# Phospholipids and fatty acids of human iPSC-derived microglia (reversed-phase, negative mode)

Wild-type human iPSC-derived microglia were treated with PBS vehicle for 48 hours in medium without TGF-beta, and their lipids were extracted and measured by targeted LC-MS/MS in negative ion mode. This mode captures acidic phospholipids, ether lipids, cardiolipins and free fatty acids. The cells are the untreated control in a study of PILRA, an inhibitory receptor on microglia genetically linked to Alzheimer's disease risk.

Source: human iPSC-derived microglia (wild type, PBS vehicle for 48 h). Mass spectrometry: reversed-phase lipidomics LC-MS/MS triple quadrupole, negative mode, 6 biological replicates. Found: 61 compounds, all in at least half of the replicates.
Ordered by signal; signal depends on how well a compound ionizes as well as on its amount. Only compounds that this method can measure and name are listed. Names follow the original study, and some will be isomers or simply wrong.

PE P-16:0/22:4; PS 16:0_18:1; PS 18:0_18:1; PE P-16:0/20:4; PE O-16:0/20:4; Palmitic acid; PS 18:1_18:1; BMP 18:1_18:1; CL 72:8; PE P-18:1/20:4; PE P-18:0/18:2; PI 18:0_20:4; PG 16:0_18:1; PE O-18:0/20:4.
Oleic acid; PE P-18:0/18:1; PE P-16:0/20:5; PE P-18:0/20:4; CL 72:7; CL 74:9; BMP 16:0_18:1; PS 18:0_22:6; PS 18:0_20:4; PI 18:1_18:1; BMP 18:0_18:1; PE P-16:0/22:6; PI 16:0_18:1; PE O-16:0/22:6.
PA 16:0_18:1; PI 16:0_20:4; CL 72:6; Palmitoleic acid; PG 18:1_18:1; LPE 16:0; PG 18:0_18:1; PE P-18:1/22:6; PI 18:0_18:1; PE P-18:0/20:5; LPE 18:0; PA 18:0_22:6; BMP 16:0_20:4; PS 16:0_20:4.
GM3 34:1;O2; PA 18:1_18:1; LPG 18:1; PS 16:0_22:6; PE O-18:0/22:6; BMP 20:4_20:4; PA 18:0_20:4; PG 16:0_22:6; LPI 18:0; PE P-18:0/22:6; BMP 16:1_16:1; LPG 16:0; GM3 d36:1; PI 18:0_22:6.
Cholesterol sulfate; PI 20:4_20:4; PG 18:0_22:6; Hemi-BMP 18:1_18:1_16:0; Hemi-BMP 18:1_18:1_18:1.

Ether-linked phosphatidylethanolamines, largely plasmalogens and led by species carrying arachidonic (20:4) or adrenic (22:4) acid, together with phosphatidylserines lead the list. Bis(monoacylglycero)phosphate, a lipid of late endosomes and lysosomes, is well represented, in keeping with the strongly endolysosomal character of microglia, although BMP and PG of the same composition share a mass. Mitochondrial cardiolipins such as CL 72:8 and the free fatty acids palmitate and oleate are also prominent.